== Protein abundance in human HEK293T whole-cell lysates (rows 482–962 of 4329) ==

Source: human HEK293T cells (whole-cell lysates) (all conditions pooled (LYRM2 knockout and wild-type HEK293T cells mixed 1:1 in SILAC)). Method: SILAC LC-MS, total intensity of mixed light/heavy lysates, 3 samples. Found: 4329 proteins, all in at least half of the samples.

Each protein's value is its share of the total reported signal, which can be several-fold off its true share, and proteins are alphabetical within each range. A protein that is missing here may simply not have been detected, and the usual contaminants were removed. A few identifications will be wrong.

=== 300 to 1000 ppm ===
Symbol	Name
ABCF2	ATP-binding cassette sub-family F member 2
ACIN1	Apoptotic chromatin condensation inducer in the nucleus
ACP1	Low molecular weight phosphotyrosine protein phosphatase
ACTR2	Actin-related protein 2
ACTR3	Actin-related protein 3
ADSS2	Adenylosuccinate synthetase isozyme 2
AFDN	Afadin
AIFM1	Apoptosis-inducing factor 1, mitochondrial
ATP2A2	Sarcoplasmic/endoplasmic reticulum calcium ATPase 2
BCAS2	Pre-mRNA-splicing factor SPF27
BCLAF1	Bcl-2-associated transcription factor 1
BRIX1	Ribosome biogenesis protein BRX1 homolog
BUB3	Mitotic checkpoint protein BUB3
CAPN2	Calpain-2 catalytic subunit
CBX3	Chromobox protein homolog 3
CBX5	Chromobox protein homolog 5
CDC5L	Cell division cycle 5-like protein
CDKN2A/CDKN2B	Cyclin-dependent kinase inhibitor 2A
CKAP4	Cytoskeleton-associated protein 4
CNBP	CCHC-type zinc finger nucleic acid binding protein
COMT	Catechol O-methyltransferase
COPB2	Coatomer subunit beta'
CPNE3	Copine-3
CTTN	Src substrate cortactin
DARS2	Aspartate--tRNA ligase, mitochondrial
DCTPP1	dCTP pyrophosphatase 1
DDX18	ATP-dependent RNA helicase DDX18
DEK	Protein DEK
DFFA	DNA fragmentation factor subunit alpha
DIS3	Exosome complex exonuclease RRP44
DKC1	H/ACA ribonucleoprotein complex subunit DKC1
DLD	Dihydrolipoyl dehydrogenase, mitochondrial
DYNC1LI1	Cytoplasmic dynein 1 light intermediate chain 1
ECHS1	Enoyl-CoA hydratase, mitochondrial
EDC4	Enhancer of mRNA-decapping protein 4
EIF1	Eukaryotic translation initiation factor 1
EIF2S1	Eukaryotic translation initiation factor 2 subunit 1
EIF3E	Eukaryotic translation initiation factor 3 subunit E
EIF3M	Eukaryotic translation initiation factor 3 subunit M
EIF4G2	Eukaryotic translation initiation factor 4 gamma 2
EIF5	Eukaryotic translation initiation factor 5
EIF5B	Eukaryotic translation initiation factor 5B
ENAH	Protein enabled homolog
FARSB	Phenylalanine--tRNA ligase beta subunit
FDPS	Farnesyl pyrophosphate synthase
FEN1	Flap endonuclease 1
GLRX3	Glutaredoxin-3
GOT1	Aspartate aminotransferase, cytoplasmic
GSPT1	Eukaryotic peptide chain release factor GTP-binding subunit ERF3A
GTF2I	General transcription factor II-I
GTPBP4	GTP-binding protein 4
HADH	Hydroxyacyl-coenzyme A dehydrogenase, mitochondrial
HAT1	Histone acetyltransferase type B catalytic subunit
HK1	Hexokinase-1
HNRNPUL1	Heterogeneous nuclear ribonucleoprotein U-like protein 1
IARS2	Isoleucine--tRNA ligase, mitochondrial
IGF2R	Cation-independent mannose-6-phosphate receptor
IPO9	Importin-9
KIF5B	Kinesin-1 heavy chain
LAP3	Cytosol aminopeptidase
LARP1	La-related protein 1
LMAN2	Vesicular integral-membrane protein VIP36
LMNB2	Lamin-B2
LONP1	Lon protease homolog, mitochondrial
LRRC47	Leucine-rich repeat-containing protein 47
MANF	Mesencephalic astrocyte-derived neurotrophic factor
MTHFD2	Bifunctional methylenetetrahydrofolate dehydrogenase/cyclohydrolase, mitochondrial
MTPN	Myotrophin
MTREX	Exosome RNA helicase MTR4
NACA	Nascent polypeptide-associated complex subunit alpha
NANS	N-acetylneuraminate-9-phosphate synthase
NOP2	28S rRNA (cytosine(4447)-C(5))-methyltransferase
NOP58	Nucleolar protein 58
NUDT21	Cleavage and polyadenylation specificity factor subunit 5
NUP133	Nuclear pore complex protein Nup133
OTUB1	Ubiquitin thioesterase OTUB1
PFDN2	Prefoldin subunit 2
PGRMC2	Membrane-associated progesterone receptor component 2
PITPNB	Phosphatidylinositol transfer protein beta isoform
PNP	Purine nucleoside phosphorylase
PPM1G	Protein phosphatase 1G
PRMT1	Protein arginine N-methyltransferase 1
PRRC2C	Protein PRRC2C
PSMA1	Proteasome subunit alpha type-1
PSMA6	Proteasome subunit alpha type-6
PSMC3	26S proteasome regulatory subunit 6A
PSMC5	26S proteasome regulatory subunit 8
PSMD13	26S proteasome non-ATPase regulatory subunit 13
PSPC1	Paraspeckle component 1
PUF60	Poly(U)-binding-splicing factor PUF60
RAB1B/RAB1C	Ras-related protein Rab-1B
RAD23B	UV excision repair protein RAD23 homolog B
RBM3	RNA-binding protein 3
RBM4	RNA-binding protein 4
RBM8A	RNA-binding protein 8A
RBMX/RBMXL1	RNA-binding motif protein, X chromosome
RNH1	Ribonuclease inhibitor
RPA2	Replication protein A 32 kDa subunit
RPL11	Large ribosomal subunit protein uL5
RPL26L1	Ribosomal protein uL24-like
RPL30	Large ribosomal subunit protein eL30
RPL32	Large ribosomal subunit protein eL32
RPN2	Dolichyl-diphosphooligosaccharide--protein glycosyltransferase subunit 2
RPS10/RPS10P5	Small ribosomal subunit protein eS10
RPS14	Small ribosomal subunit protein uS11
RPS27	Small ribosomal subunit protein eS27
SAFB2	Scaffold attachment factor B2
SDHA	Succinate dehydrogenase [ubiquinone] flavoprotein subunit, mitochondrial
SEPTIN7	Septin-7
SFXN1	Sideroflexin-1
SMC1A	Structural maintenance of chromosomes protein 1A
SMC3	Structural maintenance of chromosomes protein 3
SMU1	WD40 repeat-containing protein SMU1
SNRPD2	Small nuclear ribonucleoprotein Sm D2
SNU13	NHP2-like protein 1
SOD2	Superoxide dismutase [Mn], mitochondrial
SRI	Sorcin
SRM	Spermidine synthase
SRRT	Serrate RNA effector molecule homolog
SRSF2	Serine/arginine-rich splicing factor 2
TCERG1	Transcription elongation regulator 1
THRAP3	Thyroid hormone receptor-associated protein 3
TMPO	Lamina-associated polypeptide 2, isoform alpha
TPM3	Tropomyosin alpha-3 chain
TPM4	Tropomyosin alpha-4 chain
TXNDC5	Thioredoxin domain-containing protein 5
TXNRD1	Thioredoxin reductase 1, cytoplasmic
UBA2	SUMO-activating enzyme subunit 2
UBE2V2	Ubiquitin-conjugating enzyme E2 variant 2
UBQLN1	Ubiquilin-1
USO1	General vesicular transport factor p115
USP10	Ubiquitin carboxyl-terminal hydrolase 10
VARS1	Valine--tRNA ligase
VPS35	Vacuolar protein sorting-associated protein 35
WDR1	WD repeat-containing protein 1
YWHAQ	14-3-3 protein theta

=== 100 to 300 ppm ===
Gene	Protein
AASDHPPT	L-aminoadipate-semialdehyde dehydrogenase-phosphopantetheinyl transferase
ACTL6A	Actin-like protein 6A
ACTR1A	Alpha-centractin
ADH5	Alcohol dehydrogenase class-3
ADSL	Adenylosuccinate lyase
AGL	Glycogen debranching enzyme
AHNAK	Neuroblast differentiation-associated protein AHNAK
AIMP2	Aminoacyl tRNA synthase complex-interacting multifunctional protein 2
AIP	AH receptor-interacting protein
AKR1A1	Aldo-keto reductase family 1 member A1
AKR7A2	Aflatoxin B1 aldehyde reductase member 2
ALDH1B1	Aldehyde dehydrogenase X, mitochondrial
ALDH2	Aldehyde dehydrogenase, mitochondrial
ALDH7A1	Alpha-aminoadipic semialdehyde dehydrogenase
ALDH9A1	4-trimethylaminobutyraldehyde dehydrogenase
ANP32E	Acidic leucine-rich nuclear phosphoprotein 32 family member E
AP2A1	AP-2 complex subunit alpha-1
AP2B1	AP-2 complex subunit beta
AP3D1	AP-3 complex subunit delta-1
ARF1/ARF3	ADP-ribosylation factor 1
ARF5	ADP-ribosylation factor 5
ARPC2	Actin-related protein 2/3 complex subunit 2
ATAD3A	ATPase family AAA domain-containing protein 3A
ATP5F1C	ATP synthase F(1) complex subunit gamma, mitochondrial
ATP5PD	ATP synthase peripheral stalk subunit d, mitochondrial
ATP5PO	ATP synthase peripheral stalk subunit OSCP, mitochondrial
ATP6V1A	V-type proton ATPase catalytic subunit A
ATXN10	Ataxin-10
AURKB	Aurora kinase B
BAZ1B	Tyrosine-protein kinase BAZ1B
BCCIP	BRCA2 and CDKN1A-interacting protein
BLMH	Bleomycin hydrolase
BMS1	Ribosome biogenesis protein BMS1 homolog
BOP1	Ribosome biogenesis protein BOP1
BZW1	eIF5-mimic protein 2
BZW2	eIF5-mimic protein 1
CADM1	Cell adhesion molecule 1
CAP1	Adenylyl cyclase-associated protein 1
CAPRIN1	Caprin-1
CARS1	Cysteine--tRNA ligase, cytoplasmic
CCDC124	Coiled-coil domain-containing protein 124
CDC37	Hsp90 co-chaperone Cdc37
CDK4	Cyclin-dependent kinase 4
CDV3	Protein CDV3 homolog
CEBPZ	CCAAT/enhancer-binding protein zeta
CHERP	Calcium homeostasis endoplasmic reticulum protein
CLIC4	Chloride intracellular channel protein 4
CLINT1	Clathrin interactor 1
CLNS1A	Methylosome subunit pICln
CLUH	Clustered mitochondria protein homolog
CMPK1	UMP-CMP kinase
CNN3	Calponin-3
CNOT1	CCR4-NOT transcription complex subunit 1
CNPY2	Protein canopy homolog 2
COPG1	Coatomer subunit gamma-1
COPS2	COP9 signalosome complex subunit 2
COPS4	COP9 signalosome complex subunit 4
COX4I1	Cytochrome c oxidase subunit 4 isoform 1, mitochondrial
COX6B1	Cytochrome c oxidase subunit 6B1
CPOX	Oxygen-dependent coproporphyrinogen-III oxidase, mitochondrial
CPSF6	Cleavage and polyadenylation specificity factor subunit 6
CRKL	Crk-like protein
CRTAP	Cartilage-associated protein
CSNK2B	Casein kinase II subunit beta
CTNNBL1	Beta-catenin-like protein 1
CTNND1	Catenin delta-1
CUL4B	Cullin-4B
CYB5B	Cytochrome b5 type B
CYC1	Cytochrome c1, heme protein, mitochondrial
DDX20	Probable ATP-dependent RNA helicase DDX20
DDX46	Probable ATP-dependent RNA helicase DDX46
DDX6	Probable ATP-dependent RNA helicase DDX6
DIAPH1	Protein diaphanous homolog 1
DLAT	Dihydrolipoyllysine-residue acetyltransferase component of pyruvate dehydrogenase complex, mitochondrial
DNAAF5	Dynein axonemal assembly factor 5
DNAJC7	DnaJ homolog subfamily C member 7
DNM1L	Dynamin-1-like protein
DNM2	Dynamin-2
DNMT1	DNA (cytosine-5)-methyltransferase 1
DNPH1	5-hydroxymethyl-dUMP N-hydrolase
DPYSL2	Dihydropyrimidinase-related protein 2
DRG1	Developmentally-regulated GTP-binding protein 1
DSG2	Desmoglein-2
EBNA1BP2	Probable rRNA-processing protein EBP2
EEF1A2	Elongation factor 1-alpha 2
EHD1	EH domain-containing protein 1
EIF2S2	Eukaryotic translation initiation factor 2 subunit 2
EIF3F	Eukaryotic translation initiation factor 3 subunit F
EIF3G	Eukaryotic translation initiation factor 3 subunit G
EIF3H	Eukaryotic translation initiation factor 3 subunit H
EIF3K	Eukaryotic translation initiation factor 3 subunit K
EIF4B	Eukaryotic translation initiation factor 4B
EIF4H	Eukaryotic translation initiation factor 4H
ELAC2	Zinc phosphodiesterase ELAC protein 2
ELOB	Elongin-B
ELOC	Elongin-C
EMD	Emerin
EPHX1	Epoxide hydrolase 1
ERP29	Endoplasmic reticulum resident protein 29
ESYT1	Extended synaptotagmin-1
ETF1	Eukaryotic peptide chain release factor subunit 1
ETFA	Electron transfer flavoprotein subunit alpha, mitochondrial
ETFB	Electron transfer flavoprotein subunit beta
FABP5	Fatty acid-binding protein 5
FAF2	FAS-associated factor 2
FAM50A	Protein FAM50A
FARSA	Phenylalanine--tRNA ligase alpha subunit
FH	Fumarate hydratase, mitochondrial
FHL1	Four and a half LIM domains protein 1
FTSJ3	pre-rRNA 2'-O-ribose RNA methyltransferase FTSJ3
FUBP3	Far upstream element-binding protein 3
G3BP2	Ras GTPase-activating protein-binding protein 2
GAR1	H/ACA ribonucleoprotein complex subunit 1
GATD3	Glutamine amidotransferase-like class 1 domain-containing protein 3, mitochondrial
GDI1	Rab GDP dissociation inhibitor alpha
GEMIN5	Gem-associated protein 5
GFPT1	Glutamine--fructose-6-phosphate aminotransferase [isomerizing] 1
GLOD4	Glyoxalase domain-containing protein 4
GLS	Glutaminase kidney isoform, mitochondrial
GNL3	Guanine nucleotide-binding protein-like 3
GRB2	Growth factor receptor-bound protein 2
GRHPR	Glyoxylate reductase/hydroxypyruvate reductase
GRWD1	Glutamate-rich WD repeat-containing protein 1
GSS	Glutathione synthetase
GSTO1	Glutathione S-transferase omega-1
H1-10	Histone H1.10
HARS1	Histidine--tRNA ligase, cytoplasmic
HDAC1	Histone deacetylase 1
HEATR1	HEAT repeat-containing protein 1
HMGCS1	Hydroxymethylglutaryl-CoA synthase, cytoplasmic
HMOX2	Heme oxygenase 2
HNRNPH2	Heterogeneous nuclear ribonucleoprotein H2
HNRNPUL2	Heterogeneous nuclear ribonucleoprotein U-like protein 2
HSPA4L	Heat shock 70 kDa protein 4L
HSPB1	Heat shock protein beta-1
IDE	Insulin-degrading enzyme
IDH1	Isocitrate dehydrogenase [NADP] cytoplasmic
IDH2	Isocitrate dehydrogenase [NADP], mitochondrial
IDH3A	Isocitrate dehydrogenase [NAD] subunit alpha, mitochondrial
IK	Protein Red
KIF11	Kinesin-like protein KIF11
KPNA4	Importin subunit alpha-3
LAMTOR5	Ragulator complex protein LAMTOR5
LBR	Delta(14)-sterol reductase LBR
LETM1	Mitochondrial proton/calcium exchanger protein
LMAN1	Protein ERGIC-53
LRRC40	Leucine-rich repeat-containing protein 40
LSM4	U6 snRNA-associated Sm-like protein LSm4
LYAR	Cell growth-regulating nucleolar protein
MACROH2A2	Core histone macro-H2A.2
MAP4	Microtubule-associated protein 4
MAPK1	Mitogen-activated protein kinase 1
MAPRE1	Microtubule-associated protein RP/EB family member 1
MAZ	Myc-associated zinc finger protein
MCTS1	Malignant T-cell-amplified sequence 1
ME2	NAD-dependent malic enzyme, mitochondrial
METAP1	Methionine aminopeptidase 1
MKI67	Proliferation marker protein Ki-67
MPHOSPH10	U3 small nucleolar ribonucleoprotein protein MPP10
MPI	Mannose-6-phosphate isomerase
MRPL13	Large ribosomal subunit protein uL13m
MSH2	DNA mismatch repair protein Msh2
MSH6	DNA mismatch repair protein Msh6
MT-CO2	Cytochrome c oxidase subunit 2
MTA2	Metastasis-associated protein MTA2
MTAP	S-methyl-5'-thioadenosine phosphorylase
MTCH2	Mitochondrial carrier homolog 2
MTHFD1L	Monofunctional C1-tetrahydrofolate synthase, mitochondrial
MYG1	MYG1 exonuclease
NAA10	N-alpha-acetyltransferase 10
NAP1L4	Nucleosome assembly protein 1-like 4
NAT10	RNA cytidine acetyltransferase
NCAPD2	Condensin complex subunit 1
NCBP1	Nuclear cap-binding protein subunit 1
NDUFA8	NADH dehydrogenase [ubiquinone] 1 alpha subcomplex subunit 8
NDUFAB1	Acyl carrier protein, mitochondrial
NDUFS2	NADH dehydrogenase [ubiquinone] iron-sulfur protein 2, mitochondrial
NEFM	Neurofilament medium polypeptide
NIBAN2	Protein Niban 2
NIPSNAP1	Protein NipSnap homolog 1
NOP14	Nucleolar protein 14
NRDC	Nardilysin
NSF	Vesicle-fusing ATPase
NSFL1C	NSFL1 cofactor p47
NSUN2	RNA cytosine C(5)-methyltransferase NSUN2
NUDC	Nuclear migration protein nudC
NUDT5	ADP-sugar pyrophosphatase
NUP155	Nuclear pore complex protein Nup155
NUP98	Nuclear pore complex protein Nup98-Nup96
PABPC4	Polyadenylate-binding protein 4
PAFAH1B2	Platelet-activating factor acetylhydrolase IB subunit alpha2
PAFAH1B3	Platelet-activating factor acetylhydrolase IB subunit alpha1
PAPSS1	Bifunctional 3'-phosphoadenosine 5'-phosphosulfate synthase 1
PDCD11	Protein RRP5 homolog
PELP1	Proline-, glutamic acid- and leucine-rich protein 1
PEPD	Xaa-Pro dipeptidase
PES1	Pescadillo homolog
PFDN6	Prefoldin subunit 6
PFKL	ATP-dependent 6-phosphofructokinase, liver type
PFKM	ATP-dependent 6-phosphofructokinase, muscle type
PFKP	ATP-dependent 6-phosphofructokinase, platelet type
PHF6	PHD finger protein 6
PHPT1	14 kDa phosphohistidine phosphatase
PIN1	Peptidyl-prolyl cis-trans isomerase NIMA-interacting 1
PITRM1	Presequence protease, mitochondrial
PLIN3	Perilipin-3
PLRG1	Pleiotropic regulator 1
PLXNA1	Plexin-A1
PMPCA	Mitochondrial-processing peptidase subunit alpha
PNN	Pinin
POLR2B	DNA-directed RNA polymerase II subunit RPB2
PPA2	Inorganic pyrophosphatase 2, mitochondrial
PPAT	Amidophosphoribosyltransferase
PPID	Peptidyl-prolyl cis-trans isomerase D
PPP1R8	Nuclear inhibitor of protein phosphatase 1
PPP6R3	Serine/threonine-protein phosphatase 6 regulatory subunit 3
PRDX5	Peroxiredoxin-5, mitochondrial
PRPF4	U4/U6 small nuclear ribonucleoprotein Prp4
PRPF6	Pre-mRNA-processing factor 6
PSAP	Prosaposin
PSIP1	PC4 and SFRS1-interacting protein
PSMA3	Proteasome subunit alpha type-3
PSMA4	Proteasome subunit alpha type-4
PSMB2	Proteasome subunit beta type-2
PSMB5	Proteasome subunit beta type-5
PSMC1	26S proteasome regulatory subunit 4
PSMC2	26S proteasome regulatory subunit 7
PSMD12	26S proteasome non-ATPase regulatory subunit 12
PSMD3	26S proteasome non-ATPase regulatory subunit 3
PSMD6	26S proteasome non-ATPase regulatory subunit 6
PSMD7	26S proteasome non-ATPase regulatory subunit 7
PSME1	Proteasome activator complex subunit 1
PSME3	Proteasome activator complex subunit 3
QKI	KH domain-containing RNA-binding protein QKI
RAB11B/RAB11A	Ras-related protein Rab-11B
RAB14	Ras-related protein Rab-14
RAB6A/RAB6B	Ras-related protein Rab-6A
RAC1/RAC2	Ras-related C3 botulinum toxin substrate 1
RBM12	RNA-binding protein 12
RBM25	RNA-binding protein 25
RCN2	Reticulocalbin-2
RNF2	E3 ubiquitin-protein ligase RING2
RNPS1	RNA-binding protein with serine-rich domain 1
RO60	RNA-binding protein RO60
RPA1	Replication protein A 70 kDa DNA-binding subunit
RPL13A	Large ribosomal subunit protein uL13
RPL18A	Large ribosomal subunit protein eL20
RPL34	Large ribosomal subunit protein eL34
RPL35	Large ribosomal subunit protein uL29
RPL38	Large ribosomal subunit protein eL38
RPRD1A	Regulation of nuclear pre-mRNA domain-containing protein 1A
RPS15	Small ribosomal subunit protein uS19
RPS24	Small ribosomal subunit protein eS24
RPS26/RPS26P11	Small ribosomal subunit protein eS26
RPS29	Small ribosomal subunit protein uS14
RRM1	Ribonucleoside-diphosphate reductase large subunit
RRP12	RRP12-like protein
RRP1B	Ribosomal RNA processing protein 1 homolog B
RSL1D1	Ribosomal L1 domain-containing protein 1
RTN4	Reticulon-4
SCRIB	Protein scribble homolog
SDHB	Succinate dehydrogenase [ubiquinone] iron-sulfur subunit, mitochondrial
SEC13	Protein SEC13 homolog
SEC23A	Protein transport protein Sec23A
SEPTIN11	Septin-11
SF3A2	Splicing factor 3A subunit 2
SF3B5	Splicing factor 3B subunit 5
SGTA	Small glutamine-rich tetratricopeptide repeat-containing protein alpha
SKP1	S-phase kinase-associated protein 1
SLC16A1	Monocarboxylate transporter 1
SLC25A13	Electrogenic aspartate/glutamate antiporter SLC25A13, mitochondrial
SLC25A24	Mitochondrial adenyl nucleotide antiporter SLC25A24
SLIRP	SRA stem-loop-interacting RNA-binding protein, mitochondrial
SMC2	Structural maintenance of chromosomes protein 2
SMC4	Structural maintenance of chromosomes protein 4
SNRNP40	U5 small nuclear ribonucleoprotein 40 kDa protein
SNRPA	U1 small nuclear ribonucleoprotein A
SNRPA1	U2 small nuclear ribonucleoprotein A'
SNRPC	U1 small nuclear ribonucleoprotein C
SNRPD1	Small nuclear ribonucleoprotein Sm D1
SNRPN/SNRPB	Small nuclear ribonucleoprotein-associated protein N
SNW1	SNW domain-containing protein 1
SNX2	Sorting nexin-2
SON	Protein SON
SRP9	Signal recognition particle 9 kDa protein
SRRM2	Serine/arginine repetitive matrix protein 2
SRSF11	Serine/arginine-rich splicing factor 11
SRSF6	Serine/arginine-rich splicing factor 6
STAU1	Double-stranded RNA-binding protein Staufen homolog 1
STMN1/STMN2	Stathmin
STT3A	Dolichyl-diphosphooligosaccharide--protein glycosyltransferase subunit STT3A
STUB1	E3 ubiquitin-protein ligase CHIP
SUB1	Activated RNA polymerase II transcriptional coactivator p15
SUGT1	Protein SGT1 homolog
SUMO1/SUMO1P1	Small ubiquitin-related modifier 1
SUPT6H	Transcription elongation factor SPT6
SYNE1	Nesprin-1
TBCE	Tubulin-specific chaperone E
TBL3	Transducin beta-like protein 3
TECR	Very-long-chain enoyl-CoA reductase
TFAM	Transcription factor A, mitochondrial
TIAL1	Nucleolysin TIAR
TIMM13	Mitochondrial import inner membrane translocase subunit Tim13
TIMM44	Mitochondrial import inner membrane translocase subunit TIM44
TIMM50	Mitochondrial import inner membrane translocase subunit TIM50
TIPRL	TIP41-like protein
TMED9	Transmembrane emp24 domain-containing protein 9
TMEM43	Transmembrane protein 43
TOMM40	Mitochondrial import receptor subunit TOM40 homolog
TOMM70	Mitochondrial import receptor subunit TOM70
TOP2A	DNA topoisomerase 2-alpha
TPD52L2	Tumor protein D54
TRMT112	Multifunctional methyltransferase subunit TRM112-like protein
TSN	Translin
TSR1	Pre-rRNA-processing protein TSR1 homolog
TUBB6	Tubulin beta-6 chain
TUBG1/TUBG2	Tubulin gamma-1 chain
TXLNA	Alpha-taxilin
TYMS	Thymidylate synthase
U2SURP	U2 snRNP-associated SURP motif-containing protein
UBA3	NEDD8-activating enzyme E1 catalytic subunit
UBA6	Ubiquitin-like modifier-activating enzyme 6
UBE2D2/UBE2D3/UBE2D4/…	Ubiquitin-conjugating enzyme E2 D2
UCHL3	Ubiquitin carboxyl-terminal hydrolase isozyme L3
UGGT1	UDP-glucose:glycoprotein glucosyltransferase 1
UHRF1	E3 ubiquitin-protein ligase UHRF1
UMPS	Uridine 5'-monophosphate synthase
USP14	Ubiquitin carboxyl-terminal hydrolase 14
USP5	Ubiquitin carboxyl-terminal hydrolase 5
USP7	Ubiquitin carboxyl-terminal hydrolase 7
USP9X	Ubiquitin carboxyl-terminal hydrolase 9X
VAPA	Vesicle-associated membrane protein-associated protein A
VAT1	Synaptic vesicle membrane protein VAT-1 homolog
VBP1	Prefoldin subunit 3
VDAC3	Non-selective voltage-gated ion channel VDAC3
VRK1	Serine/threonine-protein kinase VRK1
WDHD1	WD repeat and HMG-box DNA-binding protein 1
WDR12	Ribosome biogenesis protein WDR12
WDR36	WD repeat-containing protein 36
WDR43	WD repeat-containing protein 43
XPNPEP1	Xaa-Pro aminopeptidase 1
XPO5	Exportin-5
XPOT	Exportin-T
XRN2	5'-3' exoribonuclease 2
ZNF326	DBIRD complex subunit ZNF326